## haao-1 3-hydroxyanthranilate 3,4-dioxygenase, Caenorhabditis elegans

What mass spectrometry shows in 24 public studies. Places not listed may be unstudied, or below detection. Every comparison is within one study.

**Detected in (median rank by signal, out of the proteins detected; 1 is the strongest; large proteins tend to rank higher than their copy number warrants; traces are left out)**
- whole body; rank 860 of 5100 (7 studies, 590 to 1800)
- L4 larva; rank 1200 of 6000 (1 study)
- whole organism; rank 1100 of 4100 (6 studies, 900 to 1800)
- whole animal; rank 1200 of 4700 (4 studies, 980 to 1500)
- whole worm; rank 990 of 1400 (1 study)
- adult worm; rank 1400 of 2100 (1 study)
- young adult; rank 2200 of 5200 (2 studies, 2100 to 2300)
- gravid adult; rank 1800 of 3400 (1 study)
- dauer larva; rank 1800 of 3100 (1 study)
- larva; rank 2300 of 3300 (1 study)

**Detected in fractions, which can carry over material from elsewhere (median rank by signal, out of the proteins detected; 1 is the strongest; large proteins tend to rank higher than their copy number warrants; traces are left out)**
- whole-animal lysate, insoluble fraction; rank 730 of 2700 (1 study)
- whole-animal lysate, soluble fraction; rank 1100 of 4000 (1 study)

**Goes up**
- single whole adult Caenorhabditis elegans worms; adult day 10 vs adult day 1: 2.4x (n=10)
- single whole adult Caenorhabditis elegans worms; adult day 5 vs adult day 1: 1.8x (n=11)

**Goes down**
- whole Caenorhabditis elegans worms; ufd-3 mutant vs wild type: 1.8x (n=3)
- whole adult C. elegans worms; daf-2(e1370) vs wild type, both at day 15 of adulthood: 2.1x (n=4)